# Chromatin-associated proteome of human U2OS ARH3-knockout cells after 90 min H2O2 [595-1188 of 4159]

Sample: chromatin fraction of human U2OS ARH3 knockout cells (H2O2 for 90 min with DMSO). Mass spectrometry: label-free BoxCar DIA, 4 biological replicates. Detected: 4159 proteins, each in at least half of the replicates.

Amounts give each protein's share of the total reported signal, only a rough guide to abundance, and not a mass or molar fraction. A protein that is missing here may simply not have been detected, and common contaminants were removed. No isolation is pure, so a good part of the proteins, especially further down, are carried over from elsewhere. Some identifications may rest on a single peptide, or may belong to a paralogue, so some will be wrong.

595. GTF2I — 190 ppm
596. BRD1 — 190 ppm
597. WDR3 — 190 ppm
598. PPIG — 190 ppm
599. IMP3 — 190 ppm
600. PTGES3 — 190 ppm
601. FN1 — 190 ppm
602. CRNKL1 — 190 ppm
603. POLR1D — 190 ppm
604. DNAJC10 — 190 ppm
605. COX4I1 — 190 ppm
606. USP3 — 190 ppm
607. CSNK1A1 — 190 ppm
608. FAM186A — 190 ppm
609. ARPC4 — 190 ppm
610. SMARCE1 — 190 ppm
611. EXOSC4 — 190 ppm
612. LMF1 — 190 ppm
613. RECQL — 190 ppm
614. EPAS1 — 190 ppm
615. ZC3H13 — 190 ppm
616. DDX54 — 180 ppm
617. GNB2 — 180 ppm
618. PRPF38B — 180 ppm
619. DDX52 — 180 ppm
620. TRIP12 — 180 ppm
621. EXOSC8 — 180 ppm
622. NF2 — 180 ppm
623. CSNK2B — 180 ppm
624. SCAF1 — 180 ppm
625. VDAC1 — 180 ppm
626. EZHIP — 180 ppm
627. HIP1 — 180 ppm
628. SRRM2 — 180 ppm
629. GRSF1 — 180 ppm
630. RPL13A — 180 ppm
631. ZNF280C — 180 ppm
632. RPL10A — 180 ppm
633. TRRAP — 180 ppm
634. SNRNP27 — 180 ppm
635. STIP1 — 180 ppm
636. RAP1B/RAP1A — 180 ppm
637. ARID2 — 170 ppm
638. PARN — 170 ppm
639. TMEM109 — 170 ppm
640. RPS16 — 170 ppm
641. EMG1 — 170 ppm
642. RBM15B/RBM15 — 170 ppm
643. UBL5 — 170 ppm
644. CSTF2T — 170 ppm
645. RPL35A — 170 ppm
646. EXOSC9 — 170 ppm
647. GTF3C5 — 170 ppm
648. DSG2 — 170 ppm
649. UQCRC1 — 170 ppm
650. RFC1 — 170 ppm
651. NOL6 — 170 ppm
652. DYNC1H1 — 170 ppm
653. RAB35 — 170 ppm
654. CDH2 — 170 ppm
655. RPL34 — 170 ppm
656. DARS2 — 170 ppm
657. COLGALT2 — 170 ppm
658. SF1 — 170 ppm
659. PABPC4 — 170 ppm
660. THOC7 — 170 ppm
661. TAGLN2 — 170 ppm
662. RFC3 — 170 ppm
663. CD44 — 170 ppm
664. KPNA6 — 170 ppm
665. CLPB — 170 ppm
666. RPL9 — 170 ppm
667. TPM4 — 170 ppm
668. ALDH18A1 — 170 ppm
669. INTS11 — 170 ppm
670. UQCRFS1 — 170 ppm
671. HTRA2 — 170 ppm
672. YWHAE — 170 ppm
673. BAG2 — 170 ppm
674. POLR2D — 170 ppm
675. RPL38 — 170 ppm
676. SUGP1 — 170 ppm
677. LAS1L — 170 ppm
678. LUC7L — 160 ppm
679. DDX19A — 160 ppm
680. EXOSC10 — 160 ppm
681. RFC2 — 160 ppm
682. BRPF1/BRPF3 — 160 ppm
683. POLR2H — 160 ppm
684. NHP2 — 160 ppm
685. ADD3 — 160 ppm
686. PKM — 160 ppm
687. KAT7 — 160 ppm
688. RPL26 — 160 ppm
689. GLUD1 — 160 ppm
690. SNRPF — 160 ppm
691. BYSL — 160 ppm
692. RDX — 160 ppm
693. RBMX2 — 160 ppm
694. TPT1 — 160 ppm
695. TBL3 — 160 ppm
696. RPS12 — 160 ppm
697. INTS3 — 160 ppm
698. PRPF31 — 160 ppm
699. PALS2 — 160 ppm
700. FHL2 — 160 ppm
701. VASP — 160 ppm
702. CALU — 160 ppm
703. RPL36AL — 160 ppm
704. BRPF3 — 160 ppm
705. DHX30 — 160 ppm
706. GTF3C4 — 160 ppm
707. NCBP2 — 160 ppm
708. EHMT1 — 160 ppm
709. KIN — 160 ppm
710. HIRA — 160 ppm
711. LMO7 — 160 ppm
712. IQGAP1 — 160 ppm
713. CDC40 — 150 ppm
714. CENPB — 150 ppm
715. LASP1 — 150 ppm
716. LUC7L2 — 150 ppm
717. RPL28 — 150 ppm
718. NAT10 — 150 ppm
719. EXOSC3 — 150 ppm
720. LMAN2 — 150 ppm
721. SKP1 — 150 ppm
722. SEC23A/SEC23B — 150 ppm
723. GNAS — 150 ppm
724. GANAB — 150 ppm
725. CTNNA2/CTNNA1 — 150 ppm
726. EIF3B — 150 ppm
727. MTHFD2 — 150 ppm
728. LSM7 — 150 ppm
729. MEAF6 — 150 ppm
730. RTRAF — 150 ppm
731. UBE2I — 150 ppm
732. CAVIN1 — 150 ppm
733. RRP12 — 150 ppm
734. CFAP20 — 150 ppm
735. BPTF — 150 ppm
736. AGPS — 150 ppm
737. AFDN — 150 ppm
738. MTA3 — 150 ppm
739. ARPC1B — 150 ppm
740. POLDIP2 — 150 ppm
741. ZMYM3/ZMYM4 — 150 ppm
742. NT5DC2 — 150 ppm
743. RBBP7 — 150 ppm
744. SET — 150 ppm
745. CTNNB1 — 150 ppm
746. DMAP1 — 150 ppm
747. RAMAC — 150 ppm
748. MCM3 — 150 ppm
749. KRI1 — 150 ppm
750. CYFIP1/CYFIP2 — 140 ppm
751. HCFC1 — 140 ppm
752. EIF3E — 140 ppm
753. SSR1 — 140 ppm
754. NIPBL — 140 ppm
755. MOGS — 140 ppm
756. PARP12 — 140 ppm
757. RALA/RALB — 140 ppm
758. DLG1 — 140 ppm
759. SPIN1 — 140 ppm
760. WIZ — 140 ppm
761. SCRIB — 140 ppm
762. SEPTIN10 — 140 ppm
763. RCOR3/RCOR1 — 140 ppm
764. MRPL46 — 140 ppm
765. MAPK1 — 140 ppm
766. BRIX1 — 140 ppm
767. MKI67 — 140 ppm
768. ELAVL2/ELAVL1 — 140 ppm
769. DIS3 — 140 ppm
770. MRPL45 — 140 ppm
771. HSPA4 — 140 ppm
772. MPHOSPH8 — 140 ppm
773. RBX1 — 140 ppm
774. RPS23 — 140 ppm
775. MYO18A — 140 ppm
776. PNPT1 — 140 ppm
777. DNMT3A — 140 ppm
778. SMC2 — 140 ppm
779. PFN1 — 140 ppm
780. ANP32B — 140 ppm
781. TWF1 — 140 ppm
782. MDH2 — 140 ppm
783. SF3B4 — 140 ppm
784. KARS1 — 140 ppm
785. SMARCD1 — 140 ppm
786. CPOX — 140 ppm
787. PPP2CB/PPP2CA — 140 ppm
788. LIN7C — 140 ppm
789. BAZ1A — 140 ppm
790. AATF — 140 ppm
791. MRPL4 — 140 ppm
792. EXOSC2 — 130 ppm
793. AKAP8 — 130 ppm
794. YES1/SRC — 130 ppm
795. JUP/CTNNB1 — 130 ppm
796. SLC25A4/SLC25A6 — 130 ppm
797. VIRMA — 130 ppm
798. DHX16 — 130 ppm
799. OGT — 130 ppm
800. COX7A2 — 130 ppm
801. GLS — 130 ppm
802. SLC3A2 — 130 ppm
803. TUBB4B — 130 ppm
804. EHMT2 — 130 ppm
805. FSCN1 — 130 ppm
806. UTP11 — 130 ppm
807. EP400 — 130 ppm
808. WDR36 — 130 ppm
809. MSH2 — 130 ppm
810. CHD2 — 130 ppm
811. MTA1 — 130 ppm
812. SORBS1 — 130 ppm
813. ETF1 — 130 ppm
814. ZRANB2 — 130 ppm
815. AURKB — 130 ppm
816. MISP — 130 ppm
817. POLR1A — 130 ppm
818. DDX10 — 130 ppm
819. CMAS — 130 ppm
820. PLS3 — 130 ppm
821. TOR1AIP1 — 130 ppm
822. PELP1 — 130 ppm
823. PRDX2/PRDX1 — 130 ppm
824. BUD13 — 130 ppm
825. THOC5 — 130 ppm
826. ACTN4 — 130 ppm
827. SCAF11 — 130 ppm
828. IMP4 — 130 ppm
829. SUZ12 — 130 ppm
830. PRPF3 — 130 ppm
831. KIF4A — 130 ppm
832. NDUFS1 — 130 ppm
833. MBD2 — 130 ppm
834. SORBS3 — 130 ppm
835. CD163 — 130 ppm
836. GNAI2/GNAI3/GNAI1 — 130 ppm
837. SUV39H1 — 130 ppm
838. NOVA1/NOVA2 — 120 ppm
839. LONP1 — 120 ppm
840. PDS5A — 120 ppm
841. NOC4L — 120 ppm
842. LRRC59 — 120 ppm
843. NIPSNAP2 — 120 ppm
844. RFC4 — 120 ppm
845. MITF/TFEB — 120 ppm
846. RCN1 — 120 ppm
847. P4HA1 — 120 ppm
848. TPR — 120 ppm
849. CKAP4 — 120 ppm
850. MCM2 — 120 ppm
851. UHRF2/UHRF1 — 120 ppm
852. GLG1 — 120 ppm
853. DDX6 — 120 ppm
854. CBX8 — 120 ppm
855. PSMC2 — 120 ppm
856. DNAJB1 — 120 ppm
857. CGAS — 120 ppm
858. SNIP1 — 120 ppm
859. UTP4 — 120 ppm
860. CKMT1A — 120 ppm
861. FERMT2 — 120 ppm
862. WDR43 — 120 ppm
863. FAHD1 — 120 ppm
864. POLR2L — 120 ppm
865. ATP5F1B — 120 ppm
866. CCNK — 120 ppm
867. DHX8 — 120 ppm
868. RAB5C/RAB5B — 120 ppm
869. NFIB/NFIC/NFIX — 120 ppm
870. UTP15 — 120 ppm
871. MRPL19 — 120 ppm
872. INTS1 — 120 ppm
873. CDK11B — 120 ppm
874. KIF22 — 120 ppm
875. GNL3 — 120 ppm
876. EIF1AX — 120 ppm
877. CHAF1B — 120 ppm
878. PPWD1 — 120 ppm
879. MTF2 — 110 ppm
880. SF3B5 — 110 ppm
881. XAB2 — 110 ppm
882. LDHA — 110 ppm
883. PCID2 — 110 ppm
884. TCF20 — 110 ppm
885. SYF2 — 110 ppm
886. CLTA — 110 ppm
887. CAPRIN1 — 110 ppm
888. HMGA1 — 110 ppm
889. RCC1L — 110 ppm
890. UBE2N — 110 ppm
891. ARPC1A — 110 ppm
892. ZNF532 — 110 ppm
893. GATAD2A/GATAD2B — 110 ppm
894. NEU1 — 110 ppm
895. MBD3 — 110 ppm
896. TAF2 — 110 ppm
897. CMSS1 — 110 ppm
898. WDR18 — 110 ppm
899. PPP2R1A — 110 ppm
900. MRPS34 — 110 ppm
901. DDX41 — 110 ppm
902. RPL7A — 110 ppm
903. PHF20L1 — 110 ppm
904. RRP8 — 110 ppm
905. SEC24C — 110 ppm
906. ETFA — 110 ppm
907. CRKL — 110 ppm
908. SFSWAP — 110 ppm
909. PHC2 — 110 ppm
910. FAM98A — 110 ppm
911. API5 — 110 ppm
912. LRRFIP2 — 110 ppm
913. NEDD8 — 110 ppm
914. TXNDC12 — 110 ppm
915. SMARCD3/SMARCD1 — 110 ppm
916. DARS1 — 110 ppm
917. KDM5A — 110 ppm
918. SCAF4/SCAF8 — 110 ppm
919. NDUFS3 — 110 ppm
920. MRPL38 — 110 ppm
921. RPS29 — 110 ppm
922. POLR2I — 110 ppm
923. CNN3 — 110 ppm
924. ABT1 — 110 ppm
925. ESYT1 — 110 ppm
926. ESF1 — 110 ppm
927. RMDN1 — 110 ppm
928. MRPS23 — 110 ppm
929. CENPC — 110 ppm
930. PLD2 — 110 ppm
931. USP7 — 110 ppm
932. ALDOA — 110 ppm
933. MRPL17 — 110 ppm
934. RANBP2/RGPD5 — 110 ppm
935. STAU1 — 110 ppm
936. UTP3 — 110 ppm
937. EIF5A — 110 ppm
938. INO80E — 110 ppm
939. VRK3 — 110 ppm
940. DAD1 — 110 ppm
941. AHNAK2 — 110 ppm
942. RLF — 110 ppm
943. CEBPZ — 110 ppm
944. ACSL3 — 100 ppm
945. AP1M1 — 100 ppm
946. RPS20 — 100 ppm
947. THOC6 — 100 ppm
948. DCAF13 — 100 ppm
949. PALLD — 100 ppm
950. TERF2IP — 100 ppm
951. RCL1 — 100 ppm
952. ABI1 — 100 ppm
953. HEATR1 — 100 ppm
954. DDX56 — 100 ppm
955. RBM45 — 100 ppm
956. AKAP17A — 100 ppm
957. RUNX2 — 100 ppm
958. ZBTB2 — 100 ppm
959. MAP4K4/TNIK — 100 ppm
960. ATP5MG — 100 ppm
961. MRPL22 — 100 ppm
962. MTHFD1 — 100 ppm
963. DEK — 100 ppm
964. RAD50 — 100 ppm
965. WDR76 — 100 ppm
966. RPL12 — 100 ppm
967. CANX — 100 ppm
968. GTF3C3 — 100 ppm
969. UFD1 — 100 ppm
970. INTS8 — 100 ppm
971. SPEN — 100 ppm
972. PPP1R10 — 100 ppm
973. DNAJA2 — 100 ppm
974. CUL4B — 100 ppm
975. NGDN — 100 ppm
976. ZNF512 — 100 ppm
977. RBM19 — 100 ppm
978. ABCF1 — 100 ppm
979. RIF1 — 100 ppm
980. CREB1/ATF1 — 100 ppm
981. NEXN — 100 ppm
982. P4HA2 — 100 ppm
983. TEAD1/TEAD3 — 100 ppm
984. YWHAG — 99 ppm
985. YWHAB/YWHAG — 99 ppm
986. BRD7 — 99 ppm
987. SEPTIN11 — 98 ppm
988. EXOSC7 — 98 ppm
989. ATIC — 98 ppm
990. BAIAP2 — 98 ppm
991. KDM5C — 98 ppm
992. HMG20A — 98 ppm
993. SPECC1L — 97 ppm
994. MOB4 — 97 ppm
995. ASH2L — 97 ppm
996. CTNNA1 — 97 ppm
997. AIFM1 — 96 ppm
998. DHX33 — 96 ppm
999. EIF3G — 96 ppm
1000. TFB1M — 95 ppm
1001. SLC25A6 — 95 ppm
1002. GNG12 — 95 ppm
1003. VAPA — 95 ppm
1004. TAF5 — 95 ppm
1005. NCKAP1 — 95 ppm
1006. NXT1 — 95 ppm
1007. ZNF148 — 94 ppm
1008. MYO1B — 94 ppm
1009. INTS13 — 94 ppm
1010. SMC5 — 94 ppm
1011. DHX36 — 94 ppm
1012. ISY1 — 94 ppm
1013. ITSN2 — 93 ppm
1014. DNAJC9 — 93 ppm
1015. ANP32A — 93 ppm
1016. ACOX1 — 93 ppm
1017. COX6B1 — 93 ppm
1018. RING1/RNF2 — 93 ppm
1019. GNAI3 — 92 ppm
1020. SYNPO — 92 ppm
1021. RPL17 — 92 ppm
1022. ARF6 — 92 ppm
1023. MCM4 — 92 ppm
1024. ERCC3 — 92 ppm
1025. SAP30 — 91 ppm
1026. MRE11 — 91 ppm
1027. RBBP6 — 91 ppm
1028. FILIP1L — 91 ppm, found in 3 of 4
1029. DIDO1 — 91 ppm
1030. MAP1LC3B2/MAP1LC3B — 91 ppm
1031. INTS9 — 91 ppm
1032. CABIN1 — 91 ppm
1033. IGF2BP3/IGF2BP2 — 91 ppm
1034. CDCA5 — 91 ppm
1035. PWP1 — 91 ppm
1036. ZNF185 — 91 ppm
1037. TFIP11 — 91 ppm
1038. MCM6 — 90 ppm
1039. ZNF644 — 90 ppm
1040. BMI1/PCGF2 — 90 ppm
1041. SMC4 — 90 ppm
1042. NSMCE1 — 90 ppm
1043. KAT6A — 90 ppm
1044. CACYBP — 89 ppm
1045. SNRPB2 — 89 ppm
1046. TCOF1 — 89 ppm
1047. EIF3A — 89 ppm
1048. HADHA — 89 ppm
1049. KPNA5/KPNA6/KPNA1 — 89 ppm
1050. CTSB — 89 ppm
1051. UTP20 — 88 ppm
1052. SETD2 — 88 ppm
1053. CNTNAP4 — 87 ppm
1054. LARP7 — 87 ppm
1055. LSM2 — 87 ppm
1056. PHF2 — 87 ppm
1057. NKRF — 87 ppm
1058. LEO1 — 87 ppm
1059. SRCAP — 87 ppm
1060. AHDC1 — 87 ppm
1061. SUDS3 — 87 ppm
1062. POLR1E — 87 ppm
1063. SRBD1 — 87 ppm
1064. THYN1 — 87 ppm
1065. RPL32 — 87 ppm
1066. SPOUT1 — 86 ppm
1067. EIF3H — 86 ppm
1068. MVP — 86 ppm
1069. ZNF579 — 86 ppm
1070. RRAS/RRAS2 — 86 ppm
1071. RAD23B — 86 ppm
1072. KTN1 — 85 ppm
1073. NUP50 — 85 ppm
1074. EPB41L3 — 85 ppm
1075. BOP1 — 85 ppm
1076. DNM3 — 85 ppm
1077. SSR4 — 85 ppm
1078. TMOD1/TMOD3 — 85 ppm
1079. SMAD3/SMAD2 — 85 ppm
1080. PSMB1 — 85 ppm
1081. G3BP1 — 85 ppm
1082. DHX37 — 85 ppm
1083. MRPL57 — 85 ppm
1084. ZC3H14 — 84 ppm
1085. EIF5B — 84 ppm
1086. MT-CO2 — 84 ppm
1087. RHOC/RHOA — 84 ppm
1088. RANGAP1 — 84 ppm
1089. RSRC2 — 84 ppm
1090. PSMA1 — 84 ppm
1091. UQCR10 — 83 ppm
1092. FAM111A — 83 ppm
1093. PNO1 — 83 ppm
1094. RPL31 — 83 ppm
1095. SUMO1 — 83 ppm
1096. NDUFV1 — 83 ppm
1097. UGP2 — 83 ppm
1098. SNRPB/SNRPN — 83 ppm
1099. TRAP1 — 82 ppm
1100. PAXBP1 — 82 ppm
1101. SGPL1 — 82 ppm
1102. NUMB — 82 ppm
1103. BRD8 — 82 ppm
1104. CSNK1D — 82 ppm
1105. FKBP4 — 82 ppm
1106. ZNF462 — 82 ppm
1107. SART3 — 82 ppm
1108. MBNL1 — 82 ppm
1109. SMNDC1 — 81 ppm
1110. MAPK3/MAPK1 — 81 ppm
1111. GTF3C2 — 81 ppm
1112. SEC22B — 81 ppm
1113. ZNF592 — 81 ppm
1114. MRPS7 — 81 ppm
1115. GRB2 — 81 ppm
1116. RBBP5 — 81 ppm
1117. KIF20A — 81 ppm
1118. PGRMC1 — 81 ppm
1119. UBE2D3/UBE2D2 — 81 ppm
1120. MBD1 — 80 ppm
1121. EIF6 — 80 ppm
1122. PRP4K — 80 ppm
1123. IWS1 — 80 ppm
1124. WDR89 — 80 ppm
1125. FAM50A — 79 ppm
1126. EIF2S3 — 79 ppm
1127. MGAT2 — 79 ppm
1128. CSPG5 — 79 ppm
1129. WBP11 — 79 ppm
1130. CDYL — 79 ppm
1131. HNRNPLL — 79 ppm
1132. RALBP1 — 79 ppm
1133. POFUT1 — 78 ppm
1134. KPNA3 — 78 ppm
1135. ACOT1 — 78 ppm
1136. USP46 — 78 ppm
1137. PPP1R12A — 78 ppm
1138. POLR1B — 78 ppm
1139. TERF2 — 78 ppm
1140. MOV10 — 77 ppm
1141. SRSF11 — 77 ppm
1142. NSMCE4A — 77 ppm
1143. MED23 — 77 ppm
1144. LSM4 — 77 ppm
1145. SSB — 77 ppm
1146. EIF3CL/EIF3C — 77 ppm
1147. NR2F6/NR2F2 — 77 ppm
1148. MPHOSPH10 — 77 ppm
1149. NSA2 — 77 ppm
1150. RREB1 — 76 ppm
1151. NDUFA9 — 76 ppm
1152. CCDC12 — 76 ppm
1153. WDR46 — 76 ppm
1154. INTS10 — 76 ppm
1155. EIF2AK2 — 76 ppm
1156. GPC4 — 76 ppm
1157. VAPB — 76 ppm
1158. MCM7 — 76 ppm
1159. NDUFA4 — 76 ppm
1160. NOP14 — 76 ppm
1161. CSDE1 — 76 ppm
1162. HSPA4L/HSPA4/HSPH1 — 75 ppm
1163. CASK — 75 ppm
1164. GTF2H2 — 75 ppm
1165. GOLGA3 — 75 ppm
1166. PSMB4 — 75 ppm
1167. NSMCE2 — 75 ppm
1168. PNISR — 75 ppm
1169. SIPA1 — 75 ppm
1170. CDC42 — 75 ppm
1171. SUMO2 — 75 ppm
1172. DNAJC7 — 74 ppm
1173. KRR1 — 74 ppm
1174. EMD — 74 ppm
1175. SEC61A1 — 74 ppm
1176. PSMA7 — 74 ppm
1177. CLPX — 74 ppm
1178. WASF2 — 74 ppm
1179. TEX10 — 74 ppm
1180. OPA1 — 74 ppm
1181. PLCB3 — 74 ppm
1182. DNM2/DNM1 — 74 ppm
1183. ACOT9 — 74 ppm
1184. MAGEA4 — 74 ppm
1185. NCAPH — 74 ppm
1186. PHF3 — 74 ppm
1187. PHRF1 — 74 ppm
1188. DAP3 — 74 ppm